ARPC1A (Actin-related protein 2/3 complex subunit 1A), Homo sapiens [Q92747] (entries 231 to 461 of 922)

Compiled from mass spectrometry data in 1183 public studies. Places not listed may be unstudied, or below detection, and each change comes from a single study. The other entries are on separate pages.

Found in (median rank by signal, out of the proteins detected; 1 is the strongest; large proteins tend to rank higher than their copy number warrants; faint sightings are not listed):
• BE(2)-C cells — no. 1200 of 5400 (2 studies, 1100 to 1300)
• cancer-associated fibroblasts — no. 1300 of 6700 (2 studies, 1300 to 1400)
• renal proximal tubular epithelial cells (Homo sapiens with BK polyomavirus) — no. 1400 of 7500 (1 study)
• embryonic stem cells — no. 1400 of 7200 (5 studies, 490 to 2300)
• SK-N-SH cells (Homo sapiens with Japanese encephalitis virus) — no. 930 of 3200 (1 study)
• teratoma — no. 970 of 3400 (1 study)
• trophectoderm stem cells — no. 910 of 3000 (1 study)
• CHLA-266 cells — no. 870 of 2700 (1 study)
• SK-N-SH cells — no. 960 of 3300 (1 study)
• myotubes — no. 840 of 2500 (3 studies, 390 to 1200)
• MKL-1 cells (Homo sapiens with Merkel cell polyomavirus) — no. 1000 of 3900 (1 study)
• visceral adipose tissue — no. 820 of 2400 (2 studies, 540 to 1100)
• tear fluid — no. 880 of 2700 (6 studies, 650 to 1300)
• SK-N-SH cells (Homo sapiens with West Nile virus) — no. 960 of 3200 (1 study)
• infrarenal aorta — no. 820 of 2300 (1 study)
• HEK293 Flp-In cells — no. 1600 of 8400 (1 study)
• umbilical vein endothelial cells — no. 1200 of 5400 (5 studies, 790 to 1800)
• Caki-1 cells — no. 990 of 3400 (1 study)
• iPSC-derived cardiomyocytes — no. 1200 of 4600 (8 studies, middle half 720 to 1700)
• valve interstitial cells — no. 1500 of 7600 (1 study)
• induced hepatocytes — no. 1300 of 5900 (1 study)
• LM2 cells — no. 1500 of 7400 (1 study)
• epidermal keratinocytes — no. 1000 of 3400 (2 studies, 360 to 1700)
• NALM-6 cells — no. 1600 of 8100 (1 study)
• thoracic aorta — no. 1400 of 6800 (1 study)
• BT40 cells — no. 1200 of 4600 (1 study)
• diffuse intrinsic pontine glioma cells — no. 900 of 2600 (1 study)
• U-87 MG cells — no. 1300 of 5200 (4 studies, 1000 to 3500)
• ocular surface — no. 710 of 1600 (1 study)
• Panc-1 cells — no. 1400 of 6200 (6 studies, 1100 to 3300)
• HFFF2 cells — no. 1500 of 6700 (1 study)
• colon submucosa/wall — no. 980 of 3000 (1 study)
• aortic valve — no. 1100 of 3800 (1 study)
• iPSC-derived midbrain progenitor cells — no. 1500 of 6700 (1 study)
• exocrine pancreas — no. 1400 of 5800 (2 studies, 1000 to 1700)
• HCT-15 cells — no. 1300 of 5400 (1 study)
• Caco-2 cells — no. 1300 of 4900 (6 studies, 550 to 3000)
• PC-3 cells — no. 1400 of 6400 (7 studies, 1200 to 2800)
• glioblastoma stem cells — no. 1100 of 3400 (1 study)
• granulosa cells — no. 1100 of 3400 (3 studies, 750 to 1200)
• MRC-5 cells — no. 1100 of 3500 (3 studies, 790 to 1400)
• 3D bone model — no. 1100 of 3300 (1 study)
• MDA-MB-231 cells — no. 1300 of 4900 (31 studies, middle half 1000 to 1800)
• mural thrombus — no. 760 of 1700 (1 study)
• SK-N-BE(2) cells — no. 1500 of 6600 (2 studies, 1300 to 1600)
• HEK293T cells — no. 1400 of 5400 (41 studies, middle half 1100 to 1800)
• iris — no. 970 of 2800 (1 study)
• cartilage chondrocytes — no. 1000 of 3100 (1 study)
• HPAC cells — no. 900 of 2400 (3 studies, 820 to 1300)
• SKOV3-IP1 cells — no. 1500 of 6300 (1 study)
• colorectal tumor — no. 1300 of 5100 (4 studies, 1200 to 2700)
• 2102Ep cells — no. 1000 of 3200 (1 study)
• gingival crevicular fluid (Homo sapiens with microbial community) — no. 920 of 2500 (1 study)
• BPH1 cells — no. 740 of 1600 (1 study)
• heart — no. 1200 of 4200 (3 studies, 980 to 1800)
• A431 cells — no. 1500 of 6200 (4 studies, 1200 to 2900)
• liver — no. 1300 of 4700 (19 studies, middle half 1000 to 1800)
• SW480 and SW620 cells — no. 1100 of 3700 (1 study)
• Huh7 cells (Homo sapiens with SARS coronavirus) — no. 1500 of 6500 (1 study)
• SNU-C5 cells (Homo sapiens with Escherichia coli) — no. 1800 of 9100 (1 study)
• neural stem cell spheroids — no. 970 of 2600 (1 study)
• SUM159PT cells — no. 1400 of 5600 (5 studies, 860 to 2800)
• transplanted colon organoids — no. 1300 of 4700 (1 study)
• MO3.13 cells — no. 960 of 2600 (2 studies, 700 to 1200)
• RS4;11 cells — no. 1400 of 5800 (1 study)
• WPMY-1 cells — no. 1100 of 3100 (1 study)
• H1299 cells — no. 1600 of 7300 (3 studies, 950 to 1800)
• SW620 cells — no. 1500 of 6500 (5 studies, 1300 to 1900)
• TT cells — no. 1700 of 8100 (1 study)
• thyroid gland — no. 1200 of 4100 (2 studies, 1200 to 1300)
• 1BR3-hTERT cells — no. 1700 of 7400 (1 study)
• HUVEC-CS cells — no. 1500 of 5900 (1 study)
• heart left ventricle — no. 1400 of 5500 (3 studies, 1100 to 1800)
• right atrial appendage — no. 1200 of 3900 (1 study)
• fibroblasts (Homo sapiens with Murine respirovirus) — no. 1700 of 7300 (1 study)
• ovary — no. 1200 of 3600 (2 studies, 1000 to 1300)
• colon mucosa — no. 1300 of 4200 (3 studies, 950 to 1700)
• left ventricle myocardium — no. 1000 of 2700 (2 studies, 560 to 1500)
• bone marrow plasma cells — no. 1400 of 4900 (2 studies, 1300 to 1400)
• T-ALL cells — no. 1300 of 4800 (2 studies, 740 to 2000)
• NCI-H660 cells — no. 1900 of 9500 (1 study)
• HFF-1 cells — no. 1300 of 4700 (4 studies, 900 to 1600)
• amniotic fluid cells — no. 1000 of 2700 (1 study)
• pancreatic stellate cells — no. 1300 of 4200 (1 study)
• iPS cells — no. 1100 of 3400 (5 studies, 1000 to 1600)
• carotid artery — no. 910 of 2200 (1 study)
• SF188 cells — no. 1000 of 2800 (1 study)
• HMEC-1 cells — no. 1100 of 3300 (1 study)
• prostate cancer cells — no. 1800 of 8400 (2 studies, 1000 to 2600)
• KYSE-270 cells — no. 1800 of 8300 (1 study)
• colon — no. 1300 of 4300 (8 studies, middle half 1000 to 1400)
• AC16 cells — no. 1600 of 6500 (2 studies, 1300 to 1900)
• melanoma — no. 1700 of 7300 (3 studies, 1600 to 2800)
• MM.1S cells — no. 1500 of 5600 (8 studies, middle half 1500 to 2800)
• metastatic pancreatic ductal adenocarcinoma tumor — no. 1700 of 7000 (1 study)
• pheochromocytoma cells — no. 1200 of 3600 (1 study)
• KM12 cells — no. 1500 of 5500 (2 studies, 570 to 2400)
• SNU-C5 cells — no. 1800 of 8000 (1 study)
• HBEC3-KT cells — no. 1300 of 4600 (1 study)
• sperm — no. 1300 of 4500 (6 studies, 1100 to 2900)
• GP2d cells — no. 1600 of 6200 (1 study)
• SNU-387 cells — no. 1600 of 6300 (2 studies, 1000 to 2100)
• pancreatic neuroendocrine neoplasm — no. 1700 of 7000 (1 study)
• MCF10A cells — no. 1500 of 6000 (8 studies, middle half 1200 to 1800)
• Ramos cells — no. 1300 of 4500 (3 studies, 1300 to 2500)
• mesenchymal stem cells — no. 1600 of 6300 (3 studies, 1100 to 2100)
• OVCAR-8 cells — no. 1600 of 6300 (2 studies, 960 to 2200)
• bronchial epithelial cells — no. 1200 of 3700 (3 studies, 870 to 1500)
• HSMM-C3 cells — no. 1300 of 4100 (1 study)
• LM3 cells — no. 1500 of 5300 (1 study)
• platelets — no. 1200 of 3500 (5 studies, 940 to 1700)
• T24 cells — no. 1500 of 5700 (3 studies, 1500 to 1700)
• BT-20 cells — no. 1600 of 6000 (2 studies, 1400 to 1800)
• foreskin fibroblasts — no. 1100 of 3000 (3 studies, 1000 to 4300)
• kidney organoids — no. 1300 of 3800 (2 studies, 980 to 1500)
• NT2 cells — no. 1600 of 6100 (2 studies, 1300 to 1900)
• HFFF-TERT fibroblasts — no. 1700 of 6900 (2 studies, 950 to 2500)
• HCC1937 cells — no. 1300 of 4100 (1 study)
• hepatic stellate cells — no. 1600 of 6400 (1 study)
• SK-N-BE(2) cells (Homo sapiens with Human alphaherpesvirus 3) — no. 1500 of 5600 (1 study)
• kidney tubules — no. 1500 of 5000 (1 study)
• fibroblasts (Homo sapiens with Human betaherpesvirus 5) — no. 1700 of 6900 (1 study)
• Huh7 cells — no. 1800 of 7500 (8 studies, middle half 1600 to 2200)
• liver metastasis — no. 1700 of 7000 (1 study)
• KG-1a cells — no. 1600 of 6000 (1 study)
• brain microvascular endothelial cells — no. 1500 of 4900 (5 studies, 930 to 2100)
• HFFF-TERT fibroblasts (Homo sapiens with Vaccinia virus) — no. 1700 of 6900 (2 studies, 890 to 2600)
• mammary epithelial and breast cancer cell lines — no. 1400 of 4300 (1 study)
• meninges — no. 1100 of 2800 (2 studies, 810 to 1400)
• testis — no. 1300 of 3900 (2 studies, 1200 to 1400)
• adipocytes — no. 1300 of 3700 (2 studies, 780 to 1800)
• cultured adipocytes — no. 1600 of 6000 (1 study)
• left ventricle — no. 1500 of 5000 (5 studies, 940 to 2500)
• upper respiratory tract swabs (Homo sapiens with Severe acute respiratory syndrome coronavirus 2) — no. 730 of 1200 (1 study)
• cerebellar cortex — no. 820 of 1500 (1 study)
• LS174T cells — no. 1500 of 4700 (2 studies, 1300 to 1600)
• gingiva — no. 800 of 1400 (1 study)
• HT-29 cells — no. 1900 of 8300 (4 studies, 1600 to 2300)
• THP-1 macrophages — no. 1500 of 4800 (8 studies, middle half 1200 to 2000)
• dermal fibroblasts — no. 1600 of 5300 (10 studies, middle half 1100 to 2100)
• blood platelets — no. 1400 of 4100 (1 study)
• adipose-derived stem cells — no. 1200 of 3100 (1 study)
• keratinocytes — no. 1400 of 4200 (5 studies, 580 to 2700)
• SiHa cells (Homo sapiens with Human papillomavirus type 16) — no. 1300 of 3900 (1 study)
• LP-1 cells — no. 1900 of 8100 (1 study)
• ECRF24 cells — no. 1200 of 3300 (1 study)
• BT12 cells — no. 1000 of 2400 (1 study)
• OE33 cells — no. 1300 of 3700 (1 study)
• Huh7 cells (Homo sapiens with MERS coronavirus) — no. 1800 of 6900 (1 study)
• white matter — no. 810 of 1400 (5 studies, 470 to 940)
• medulla oblongata — no. 1200 of 2900 (1 study)
• SIG-M5 cells — no. 1700 of 5800 (1 study)
• C-28/I2 cells — no. 1300 of 3800 (1 study)
• OVCAR-3 cells — no. 1900 of 7300 (3 studies, 730 to 1900)
• HFFF-TERT fibroblasts (Homo sapiens with Human betaherpesvirus 5) — no. 1800 of 7000 (2 studies, 1700 to 1900)
• Hs 578T cells — no. 1600 of 5600 (2 studies, 1300 to 2000)
• QH cells — no. 1300 of 3500 (1 study)
• breast tumor — no. 1400 of 4100 (7 studies, 920 to 1900)
• oral squamous cell carcinoma — no. 1500 of 4600 (1 study)
• HUVEC — no. 1800 of 6500 (5 studies, 1100 to 2300)
• NCI-H1975 cells — no. 1600 of 5500 (2 studies, 1500 to 1700)
• skeletal muscle — no. 1100 of 2400 (9 studies, middle half 920 to 1800)
• kidney tubulointerstitium — no. 1800 of 6800 (1 study)
• skin fibroblasts — no. 1400 of 4100 (9 studies, middle half 1000 to 1700)
• interventricular septum — no. 1600 of 5400 (1 study)
• ovarian carcinoma — no. 1500 of 4400 (1 study)
• trophectoderm-like cells — no. 2100 of 8600 (1 study)
• UM-UC-3 cells — no. 1400 of 4100 (2 studies, 1200 to 1700)
• Tig120 fibroblasts — no. 1300 of 3500 (1 study)
• cardiac endothelial cells — no. 2100 of 8400 (1 study)
• aortic endothelial cells — no. 1800 of 6100 (2 studies, 1200 to 2300)
• H4 cells — no. 1600 of 5100 (1 study)
• anterior lens capsule — no. 1700 of 5500 (1 study)
• myospheres — no. 1100 of 2500 (1 study)
• bladder cancer cell lines — no. 1600 of 4900 (1 study)
• Patu-T cells — no. 1200 of 2800 (1 study)
• B-ALL cells — no. 960 of 1800 (1 study)
• SCC61 cells — no. 1300 of 3300 (1 study)
• NCI-H292 cells — no. 1000 of 2000 (1 study)
• ovarian clear cell carcinoma cells — no. 1800 of 6100 (1 study)
• breast — no. 1200 of 2600 (3 studies, 1000 to 1700)
• RKO cells — no. 1600 of 4700 (8 studies, middle half 910 to 1900)
• endothelial colony forming cells — no. 2100 of 8300 (1 study)
• MCF7 and T47D cells — no. 2000 of 7400 (1 study)
• Ishikawa cells — no. 1700 of 5400 (2 studies, 1600 to 1700)
• A549 cells (Homo sapiens with Human adenovirus C serotype 5) — no. 1700 of 5600 (1 study)
• hepatocytes — no. 1400 of 3500 (7 studies, 1000 to 2500)
• A1847 cells — no. 1500 of 4400 (1 study)
• SW480 cells — no. 1900 of 6900 (7 studies, 1500 to 3500)
• KM12SM cells — no. 1900 of 6700 (1 study)
• ALL-SIL cells — no. 1300 of 3300 (1 study)
• T-REx-293 cells — no. 1900 of 7100 (2 studies, 1200 to 2700)
• EGI-1 cells — no. 1800 of 5800 (1 study)
• ascending colon — no. 1100 of 2300 (1 study)
• HFF-1 cells (Homo sapiens with Monkeypox virus) — no. 1300 of 3000 (1 study)
• blood neutrophils — no. 1500 of 4000 (6 studies, 640 to 2500)
• luminal progenitor cells — no. 1800 of 5800 (1 study)
• air-liquid interface bronchial epithelial cultures (Homo sapiens with Rhinovirus C) — no. 1000 of 1900 (1 study)
• lymphoma cell lines — no. 2200 of 9100 (1 study)
• A2780 cells — no. 2000 of 7300 (3 studies, 1800 to 3100)
• T47D cells — no. 1700 of 5600 (5 studies, 1000 to 2500)
• blood outgrowth endothelial cells — no. 2100 of 8300 (1 study)
• pancreatic stroma — no. 1700 of 5300 (1 study)
• craniopharyngioma — no. 1400 of 3600 (1 study)
• dermal interstitial fluid — no. 840 of 1300 (1 study)
• MDA-MB-468 cells — no. 1900 of 6700 (3 studies, 1100 to 2700)
• NCI-H23 cells — no. 1700 of 5400 (2 studies, 1500 to 2000)
• nasal epithelium ALI culture — no. 1500 of 4300 (1 study)
• brain endothelial cells — no. 2200 of 8500 (1 study)
• tumor interstitial fluid — no. 1100 of 2200 (1 study)
• cholangiocytes — no. 2000 of 7500 (1 study)
• A549-ACE2 cells (Homo sapiens with Severe acute respiratory syndrome coronavirus 2) — no. 1800 of 5700 (3 studies, 1500 to 3300)
• gastric cancer cell lines — no. 2100 of 7500 (1 study)
• lung — no. 1600 of 4700 (7 studies, 1100 to 2900)
• jejunal enterocytes — no. 1900 of 6200 (1 study)
• DLD-1 cells — no. 1500 of 4200 (8 studies, middle half 1100 to 2000)
• A549-ACE2 cells (Homo sapiens with Severe acute respiratory syndrome-related coronavirus) — no. 1800 of 5700 (1 study)
• nasal mucosa — no. 1500 of 4000 (1 study)
• HPAF-II cells — no. 1500 of 3800 (2 studies)
• SUP-T1 cells — no. 1300 of 3100 (1 study)
• JSQ-3 cells — no. 1400 of 3300 (1 study)
• Hep3B2.1-7 cells — no. 1900 of 6600 (1 study)
• HSC-6 cells — no. 1400 of 3200 (1 study)
• DKFZ-BT40 cells — no. 1800 of 5600 (1 study)
• kidney — no. 1400 of 3200 (7 studies, 830 to 2000)
• semen — no. 1000 of 1800 (1 study)
• lung tumor — no. 1700 of 4700 (5 studies, 500 to 2600)
• SU.86.86 cells — no. 2100 of 7900 (1 study)
• MEG-01 cells — no. 2100 of 7300 (2 studies, 1600 to 2500)
• A549-ACE2 cells — no. 1800 of 5700 (3 studies, 1400 to 3400)
• nasal epithelium ALI culture (Homo sapiens with Severe acute respiratory syndrome coronavirus 2) — no. 1600 of 4300 (1 study)